## Dmel\CG4860, Short-chain specific acyl-CoA dehydrogenase, mitochondrial in Drosophila melanogaster

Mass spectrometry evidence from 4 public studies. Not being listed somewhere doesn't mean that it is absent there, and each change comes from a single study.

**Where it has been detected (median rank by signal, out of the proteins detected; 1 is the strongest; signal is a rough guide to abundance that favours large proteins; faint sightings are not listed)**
- prepupa — no. 1300 of 6900 (1 study)
- larva — no. 1300 of 5000 (1 study)
- S2R+ cells — no. 1900 of 4200 (1 study)

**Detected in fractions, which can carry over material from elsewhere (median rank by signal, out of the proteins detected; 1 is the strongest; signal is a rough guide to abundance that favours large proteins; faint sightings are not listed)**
- S2 cells, lipid droplets — no. 860 of 4100 (1 study)
- L2-4 cells, soluble nuclear extract — no. 840 of 3800 (1 study)